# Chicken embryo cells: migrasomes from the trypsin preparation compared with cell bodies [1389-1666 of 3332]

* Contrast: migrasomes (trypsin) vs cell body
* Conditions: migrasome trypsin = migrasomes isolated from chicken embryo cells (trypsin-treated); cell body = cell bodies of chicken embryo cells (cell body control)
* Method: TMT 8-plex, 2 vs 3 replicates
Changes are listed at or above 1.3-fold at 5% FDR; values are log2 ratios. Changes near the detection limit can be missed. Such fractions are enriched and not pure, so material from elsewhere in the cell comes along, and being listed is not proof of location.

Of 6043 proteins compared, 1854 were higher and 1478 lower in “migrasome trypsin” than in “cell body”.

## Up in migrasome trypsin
Thioredoxin domain-containing protein (TXNDC16): +1.2, 2/2 agree; Large ribosomal subunit protein uL15m (MRPL15): +1.2, 2/2 agree; Uncharacterized protein (LOC107050443): +1.2, 2/2 agree; Uncharacterized protein (IMPAD1): +1.2, 2/2 agree; Sulfotransferase (CHST7): +1.2, 2/2 agree; NFU1 iron-sulfur cluster scaffold homolog, mitochondrial (NFU1): +1.2, 2/2 agree; Uncharacterized protein (MRPS18A): +1.2, 2/2 agree; Uncharacterized protein (HM13): +1.2, 2/2 agree; Kinesin-like protein (KIF23): +1.2, 2/2 agree; ATP synthase subunit d, mitochondrial (ATP5H): +1.2, 2/2 agree; EGF-like domain-containing protein (NAGPA): +1.2, 2/2 agree; Aminotran_1_2 domain-containing protein (SPTLC1): +1.2, 2/2 agree; Uncharacterized protein (LTBP1): +1.2, 2/2 agree; Phospholipid-transporting ATPase (ATP11C): +1.2, 2/2 agree; Uncharacterized protein (ERGIC2): +1.2, 2/2 agree; Uncharacterized protein (ACAA2): +1.2, 2/2 agree; ClpX-type ZB domain-containing protein (CLPX): +1.2, 2/2 agree; Versican core protein (VCAN): +1.2, 2/2 agree.
Uncharacterized protein (ATPIF1): +1.2, 2/2 agree; TGS domain-containing protein (MRPL39): +1.2, 2/2 agree; alpha-1,2-Mannosidase (MAN1B1): +1.2, 2/2 agree; Succinate-semialdehyde dehydrogenase (ALDH5A1): +1.2, 2/2 agree; SUN domain-containing protein (SUN2): +1.2, 2/2 agree; Mitochondrial import inner membrane translocase subunit TIM17 (TIMM17B): +1.2, 2/2 agree; Uncharacterized protein (ABCA8): +1.2, 2/2 agree; Ribosomal_S10 domain-containing protein (MRPS10): +1.2, 2/2 agree; A2M_recep domain-containing protein (A0A1D5PCD2): +1.2, 2/2 agree; AB hydrolase-1 domain-containing protein (MEST): +1.2, 2/2 agree; Fumarate hydratase, mitochondrial (FH): +1.2, 2/2 agree; Multifunctional fusion protein (ALDH4A1): +1.2, 2/2 agree; Uncharacterized protein (AUH): +1.2, 2/2 agree; 60 kDa heat shock protein, mitochondrial (HSPD1): +1.2, 2/2 agree; MRP-L46 domain-containing protein (MRPL46): +1.2, 2/2 agree; Transmembrane 9 superfamily member (TM9SF3): +1.2, 2/2 agree; Cathepsin K (CTSK): +1.2, 2/2 agree; Guided entry of tail-anchored proteins factor 1 (WRB): +1.2, 2/2 agree.
Uncharacterized protein (ANK1): +1.2, 2/2 agree; t-SNARE coiled-coil homology domain-containing protein (STX2): +1.2, 2/2 agree; Uncharacterized protein (HSD17B10): +1.2, 2/2 agree; Procollagen-lysine 5-dioxygenase (PLOD2): +1.2, 2/2 agree; Sulfatase domain-containing protein (ARSB): +1.2, 2/2 agree; PH domain-containing protein (NIPSNAP1): +1.2, 2/2 agree; Carboxypeptidase (SCPEP1): +1.2, 2/2 agree; Uncharacterized protein (C1GALT1C1): +1.2, 2/2 agree; Dihydrolipoyllysine-residue succinyltransferase component of 2-oxoglutarate dehydrogenase complex, mitochondrial (DLST): +1.2, 2/2 agree; V-type proton ATPase 116 kDa subunit a 1 (ATP6V0A1): +1.2, 2/2 agree; Thioredoxin domain-containing protein (PRDX3): +1.2, 2/2 agree; ZnF_CDGSH domain-containing protein (CISD2): +1.2, 2/2 agree; Lon protease homolog 2, peroxisomal (LONP2): +1.2, 2/2 agree; Toll-like receptor 3 (TLR3): +1.2, 2/2 agree; Uncharacterized protein (TENM4): +1.2, 2/2 agree; Coagulation factor X (F10): +1.2, 2/2 agree; Uncharacterized protein (FBN1): +1.2, 2/2 agree; Uncharacterized protein (FAM171A1): +1.2, 2/2 agree.
Uncharacterized protein (MRPS27): +1.2, 2/2 agree; Uncharacterized protein (DNAJA3): +1.2, 2/2 agree; Uncharacterized protein (CCDC90B): +1.2, 2/2 agree; Phosvitin (VTG2): +1.2, 2/2 agree; Protein O-linked-mannose beta-1,2-N-acetylglucosaminyltransferase 1 (POMGNT1): +1.2, 2/2 agree; Prohibitin 1 (PHB1): +1.2, 2/2 agree; Uncharacterized protein (F5): +1.2, 2/2 agree; Cytochrome c oxidase subunit (COX6A1): +1.2, 2/2 agree; Charged multivesicular body protein 6 (CHMP6): +1.2, 2/2 agree; Thioredoxin-disulfide reductase (TXNRD2): +1.2, 2/2 agree; Glyco_18 domain-containing protein (CHID1): +1.2, 2/2 agree; SAM_MT_RSMB_NOP domain-containing protein (NSUN4): +1.2, 2/2 agree; PLD phosphodiesterase domain-containing protein (A0A3Q2TY54): +1.2, 2/2 agree; Derlin (DERL1): +1.2, 2/2 agree; Uncharacterized protein (MRPS21): +1.2, 2/2 agree; Low-density lipoprotein receptor relative with 11 ligand-binding repeats (SORL1): +1.2, 2/2 agree; Sema domain-containing protein (PLXNB2): +1.2, 2/2 agree; Uncharacterized protein (PTCD3): +1.2, 2/2 agree.
Collagen IV NC1 domain-containing protein (COL4A2): +1.2, 2/2 agree; NADH dehydrogenase [ubiquinone] 1 beta subcomplex subunit 8, mitochondrial (NDUFB8): +1.2, 2/2 agree; Uncharacterized protein (MRPL10): +1.2, 2/2 agree; Uncharacterized protein (MRPS28): +1.2, 2/2 agree; Aldehyde dehydrogenase (ALDH3B2): +1.2, 2/2 agree; Uncharacterized protein (ADGRL4): +1.2, 2/2 agree; Complex I-B12 (NDUFB3): +1.2, 2/2 agree; Cell cycle control protein (TMEM30A): +1.2, 2/2 agree; Large ribosomal subunit protein uL30 (RPL7): +1.2, 2/2 agree; Uncharacterized protein (CYTL1): +1.2, 2/2 agree; 60S ribosomal protein L14 (RPL14): +1.2, 2/2 agree; SCP2 domain-containing protein (HSDL2): +1.2, 2/2 agree; Uncharacterized protein (DAP3): +1.2, 2/2 agree; alpha-1,2-Mannosidase (EDEM3): +1.2, 2/2 agree; Peptide-O-fucosyltransferase (POFUT2): +1.2, 2/2 agree; Uncharacterized protein (MRPL20): +1.2, 2/2 agree; Adhesion molecule with Ig like domain 1 (A0A3Q2UFD7): +1.2, 2/2 agree; Uncharacterized protein (PEX11B): +1.1, 2/2 agree.
Transket_pyr domain-containing protein (OGDHL): +1.1, 2/2 agree; Uncharacterized protein (RAC2): +1.1, 2/2 agree; Histone H5 (P02259): +1.1, 2/2 agree; Activated RNA polymerase II transcriptional coactivator p15 (SUB1): +1.1, 2/2 agree; [Heparan sulfate]-glucosamine N-sulfotransferase (NDST1): +1.1, 2/2 agree; Chicken-II-type gonadotropin-releasing hormone and full mitochondrial ribosomal protein S26 polycistronic type (MRPS26): +1.1, 2/2 agree; Glucosylceramidase (LOC107050229): +1.1, 2/2 agree; Folate gamma-glutamyl hydrolase (GGH): +1.1, 2/2 agree; J domain-containing protein (DNAJB9): +1.1, 2/2 agree; Uncharacterized protein (MRPL53): +1.1, 2/2 agree; Uncharacterized protein (GTPBP10): +1.1, 2/2 agree; C1q domain-containing protein (E1BTB7): +1.1, 2/2 agree; Uncharacterized protein (TMPRSS9): +1.1, 2/2 agree; Tapasin (TAPBP): +1.1, 2/2 agree; Ribosomal_S10 domain-containing protein (MRPL48): +1.1, 2/2 agree; Glutaredoxin domain-containing protein (GLRX5): +1.1, 2/2 agree; SERPIN domain-containing protein (OVALX): +1.1, 2/2 agree; Calcium uniporter protein (MCU): +1.1, 2/2 agree.
Neurogenic locus notch homolog protein 1 (NOTCH1): +1.1, 2/2 agree; 3-hydroxy-3-methylglutarate-CoA lyase (HMGCLL1): +1.1, 2/2 agree; ATP synthase membrane subunit f (ATP5J2): +1.1, 2/2 agree; Inositol-polyphosphate 5-phosphatase (INPP5A): +1.1, 2/2 agree; Uncharacterized protein (SLC25A21): +1.1, 2/2 agree; Uncharacterized protein (C4BPA): +1.1, 2/2 agree; Dolichyl-phosphate-mannose--protein mannosyltransferase (TMTC4): +1.1, 2/2 agree; Proline dehydrogenase (PRODH): +1.1, 2/2 agree; Chromosome 3 open reading frame 38 (C1H3ORF38): +1.1, 2/2 agree; PEX5: +1.1, 2/2 agree; Peptidylprolyl isomerase (FKBP14): +1.1, 2/2 agree; Uncharacterized protein (KDSR): +1.1, 2/2 agree; Uncharacterized protein (GPC2): +1.1, 2/2 agree; Angiotensin-converting enzyme (ACE): +1.1, 2/2 agree; Integrin_alpha2 domain-containing protein (ITGA3): +1.1, 2/2 agree; Receptor protein-tyrosine kinase (VEGFRKDRL): +1.1, 2/2 agree; Uncharacterized protein (DPY19L4): +1.1, 2/2 agree; Uncharacterized protein (ACSF2): +1.1, 2/2 agree.
Glyco_18 domain-containing protein (CTBS): +1.1, 2/2 agree; Transmembrane protein 231 (TMEM231): +1.1, 2/2 agree; Evolutionarily conserved signaling intermediate in Toll pathway, mitochondrial (ECSIT): +1.1, 2/2 agree; Uncharacterized protein (RNASET2): +1.1, 2/2 agree; Sidoreflexin (SFXN1): +1.1, 2/2 agree; Uncharacterized protein (ENTPD7): +1.1, 2/2 agree; Phospholipid-transporting ATPase (ATP8B4): +1.1, 2/2 agree; Acetyl-coenzyme A synthetase (ACSS1A): +1.1, 2/2 agree; Very low-density lipoprotein receptor (VLDLR): +1.1, 2/2 agree; Complex I-20kD (NDUFS7): +1.1, 2/2 agree; Uncharacterized protein (SUMF1): +1.1, 2/2 agree; Ras-related protein Rap-1b (RAP1B): +1.1, 2/2 agree; Uncharacterized protein (HADH): +1.1, 2/2 agree.

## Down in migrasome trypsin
RING-type domain-containing protein (RNF213): -0.9, 2/2 agree; Uncharacterized protein (PMLL): -0.9, 2/2 agree; Uncharacterized protein (PUF60): -0.9, 2/2 agree; Nudix hydrolase domain-containing protein (NUDT4): -0.9, 2/2 agree; OMPdecase (UMPS): -0.9, 2/2 agree; Uncharacterized protein (FXR1): -0.9, 2/2 agree; Cactin (CACTIN): -0.9, 2/2 agree; Uncharacterized protein (HN1L): -0.9, 2/2 agree; ELAV-like protein (ELAVL1): -0.9, 2/2 agree; CYTOSOL_AP domain-containing protein (NPEPL1): -0.9, 2/2 agree; Uncharacterized protein (TJP2): -0.9, 2/2 agree; PAR6B (PARD6B): -0.9, 2/2 agree; Uncharacterized protein (A0A3Q2TRP3): -0.9, 2/2 agree; S-adenosylmethionine synthase (MAT1A): -0.9, 2/2 agree; Uncharacterized protein (G3BP1): -0.9, 2/2 agree.
Uncharacterized protein (RBSN): -0.9, 2/2 agree; Glutathione transferase (GSTA4): -0.9, 2/2 agree; Tuftelin-interacting protein 11 (TFIP11): -0.9, 2/2 agree; Uncharacterized protein (RAB2B): -0.9, 2/2 agree; Non-specific serine/threonine protein kinase (DAPK1): -0.9, 2/2 agree; Uncharacterized protein (CASP9): -0.8, 2/2 agree; PH domain-containing protein (PHLDA2): -0.8, 2/2 agree; Thiopurine S-methyltransferase (TPMT): -0.8, 2/2 agree; Lariat debranching enzyme (DBR1): -0.8, 2/2 agree; Hypoxanthine-guanine phosphoribosyltransferase (HPRT1): -0.8, 2/2 agree; AAA domain-containing protein (CHTF18): -0.8, 2/2 agree; Exportin-4 (XPO4): -0.8, 2/2 agree; Uncharacterized protein (MAP7D1): -0.8, 2/2 agree; Aldo_ket_red domain-containing protein (LOC772271): -0.8, 2/2 agree; Shootin-1 (SHTN1): -0.8, 2/2 agree.
Uncharacterized protein (PITPNA): -0.8, 2/2 agree; RNA cytidine acetyltransferase (NAT10): -0.8, 2/2 agree; Pre-mRNA-splicing factor RBM22 (RBM22): -0.8, 2/2 agree; Low molecular weight phosphotyrosine protein phosphatase (ACP1): -0.8, 2/2 agree; t-SNARE coiled-coil homology domain-containing protein (STX17): -0.8, 2/2 agree; SH2 domain-containing protein (TNS4): -0.8, 2/2 agree; TPR_REGION domain-containing protein (TTC4): -0.8, 2/2 agree; Hydrolase_4 domain-containing protein (MGLL): -0.8, 2/2 agree; PITH domain-containing protein (PITHD1): -0.8, 2/2 agree; DUF1716 domain-containing protein (CTNNBL1): -0.8, 2/2 agree; Vesicle-associated membrane protein-associated protein A (VAPA): -0.8, 2/2 agree; Transcriptional coactivator YAP1 (YAP1): -0.8, 2/2 agree; STAT_int domain-containing protein (LOC112530959): -0.8, 2/2 agree; IRF-2BP1_2 domain-containing protein (C5H14orf4): -0.8, 2/2 agree; Uncharacterized protein (ARID3B): -0.8, 2/2 agree.
Glutathione S-transferase (LOC107050492): -0.8, 2/2 agree; Uncharacterized protein (ISY1): -0.8, 2/2 agree; Uncharacterized protein (IGBP1): -0.8, 2/2 agree; HTH La-type RNA-binding domain-containing protein (LARP4B): -0.8, 2/2 agree; Structural maintenance of chromosomes protein (SMC3): -0.8, 2/2 agree; Polypyrimidine tract-binding protein 1 (PTBP1): -0.8, 2/2 agree; Retinal dehydrogenase 2 (ALDH1A2): -0.8, 2/2 agree; Receptor expression-enhancing protein (REEP3): -0.8, 2/2 agree; Uncharacterized protein (CBFB): -0.8, 2/2 agree; Uncharacterized protein (RBMS1): -0.8, 2/2 agree; NSFL1 cofactor p47 (NSFL1C): -0.8, 2/2 agree; WD_REPEATS_REGION domain-containing protein (CSTF1): -0.8, 2/2 agree; Uncharacterized protein (ZMYND8): -0.8, 2/2 agree; Uncharacterized protein (LOC100858460): -0.8, 2/2 agree; Calponin-homology (CH) domain-containing protein (SMTN): -0.8, 2/2 agree.
Uncharacterized protein (TCEA1): -0.8, 2/2 agree; tRNA selenocysteine 1-associated protein 1 (C2H6orf52): -0.8, 2/2 agree; WD_REPEATS_REGION domain-containing protein (NEDD1): -0.8, 2/2 agree; Uncharacterized protein (BCL7B): -0.8, 2/2 agree; PABS domain-containing protein (SMS): -0.8, 2/2 agree; GDP-D-mannose dehydratase (GMDS): -0.8, 2/2 agree; Uncharacterized protein (C6orf132): -0.8, 2/2 agree; Protein kinase domain-containing protein (CDC2L1): -0.8, 2/2 agree; Serine/threonine-protein phosphatase 2A 55 kDa regulatory subunit B (PPP2R2D): -0.8, 2/2 agree; 60S ribosomal protein L38 (RPL38): -0.8, 2/2 agree; Uncharacterized protein (A0A3Q3ALC8): -0.8, 2/2 agree; Nucleolar protein 6 (NOL6): -0.8, 2/2 agree; Uncharacterized protein (F1NA05): -0.8, 2/2 agree; Uncharacterized protein (SAP30BP): -0.8, 2/2 agree; DGCR8 microprocessor complex subunit (DGCR8): -0.8, 2/2 agree.
SWI/SNF-related matrix-associated actin-dependent regulator of chromatin subfamily B member 1 (SMARCB1): -0.8, 2/2 agree; 6-pyruvoyl tetrahydrobiopterin synthase (PTS): -0.8, 2/2 agree; Uncharacterized protein (LOC426023): -0.8, 2/2 agree; Uncharacterized protein (SCRN3): -0.8, 2/2 agree; WD_REPEATS_REGION domain-containing protein (STRN): -0.8, 2/2 agree; Nuclear pore complex protein Nup93 (NUP93): -0.8, 2/2 agree; RNA helicase (DHX15): -0.8, 2/2 agree; Transcriptional repressor CTCF (CTCF): -0.8, 2/2 agree; PX domain-containing protein (HS1BP3): -0.8, 2/2 agree; DNA-directed RNA polymerase (A0A3Q2UD05): -0.8, 2/2 agree; Negative elongation factor E (NELFE): -0.8, 2/2 agree; RNA helicase (DHX38): -0.8, 2/2 agree; BAF chromatin remodeling complex subunit BCL7A (E1BWB1): -0.8, 2/2 agree; Uncharacterized protein (NTMT1): -0.8, 2/2 agree; RNA helicase (DDX24): -0.8, 2/2 agree.
Protein transport protein sec16 (SEC16A): -0.8, 2/2 agree; Tr-type G domain-containing protein (EFL1): -0.8, 2/2 agree; Uncharacterized protein (SMARCA4): -0.8, 2/2 agree; AFP-like domain-containing protein (NANS): -0.8, 2/2 agree; D-dopachrome decarboxylase (DDT): -0.8, 2/2 agree; Uncharacterized protein (C20H20ORF112): -0.8, 2/2 agree; High mobility group protein B1 (HMGB1): -0.8, 2/2 agree; AHD domain-containing protein (MLLT1): -0.8, 2/2 agree; Heat shock cognate 71 kDa protein (HSPA8): -0.8, 2/2 agree; Uncharacterized protein (ZFAND6): -0.8, 2/2 agree; Eukaryotic initiation factor 4A-III (EIF4A3): -0.8, 2/2 agree; Guanine nucleotide-binding protein-like 3 (GNL3): -0.8, 2/2 agree; SH3 domain-containing protein (EPS8): -0.8, 2/2 agree; Gamma-ECS (GCLC): -0.8, 2/2 agree; USE1-like protein (USE1): -0.8, 2/2 agree.
Probable E3 ubiquitin-protein ligase makorin-2 (MKRN2): -0.8, 2/2 agree; PRP6 homolog (PRPF6): -0.8, 2/2 agree; Elongation factor 1-beta (EEF1B2): -0.8, 2/2 agree; Uncharacterized protein (CHMP4C): -0.8, 2/2 agree; UDP-glucose 4-epimerase (GALE): -0.8, 2/2 agree; G_PROTEIN_RECEP_F1_2 domain-containing protein (LGR4): -0.8, 2/2 agree; ATP-dependent DNA helicase 2 subunit 1 (XRCC6): -0.8, 2/2 agree; Exosome complex component RRP45 (EXOSC9): -0.8, 2/2 agree; Glutamine--fructose-6-phosphate transaminase (isomerizing) (GFPT1): -0.8, 2/2 agree; Importin subunit alpha (KPNA6): -0.8, 2/2 agree; CUGBP Elav-like family member 1 (CELF1): -0.8, 2/2 agree; ARID domain-containing protein (ARID1B): -0.8, 2/2 agree; LsmAD domain-containing protein (ATXN2L): -0.8, 2/2 agree; Histone acetyltransferase (EP300): -0.8, 2/2 agree; Uncharacterized protein (GTF3C5): -0.8, 2/2 agree.
Caspase-3 (CASP3): -0.8, 2/2 agree; GLTP domain-containing protein (GLTP): -0.8, 2/2 agree; Uncharacterized protein (LOC107049542): -0.8, 2/2 agree; Long-chain-fatty-acid--CoA ligase ACSBG2 (ACSBG2): -0.8, 2/2 agree; Eukaryotic translation initiation factor 4 gamma 2 (EIF4G2): -0.8, 2/2 agree; UMP-CMP kinase (CMPK): -0.8, 2/2 agree; Uncharacterized protein (POGZ): -0.8, 2/2 agree; Uncharacterized protein (SAR1B): -0.8, 2/2 agree; Histone H2A.V (H2AZ2): -0.8, 2/2 agree; Uncharacterized protein (INTS3): -0.8, 2/2 agree; Pyruvate kinase (PKLR): -0.8, 2/2 agree; Uncharacterized protein (BAG3): -0.8, 2/2 agree; UTP--glucose-1-phosphate uridylyltransferase (UGP2): -0.8, 2/2 agree; Glyceraldehyde-3-phosphate dehydrogenase (GAPDH): -0.8, 2/2 agree; 60S ribosome subunit biogenesis protein NIP7 homolog (NIP7): -0.8, 2/2 agree.
Uncharacterized protein (TIAL1): -0.8, 2/2 agree; Uncharacterized protein (UBP1): -0.8, 2/2 agree; RING-type domain-containing protein (RBX1): -0.8, 2/2 agree; Ribulose-phosphate 3-epimerase (RPEL1): -0.8, 2/2 agree.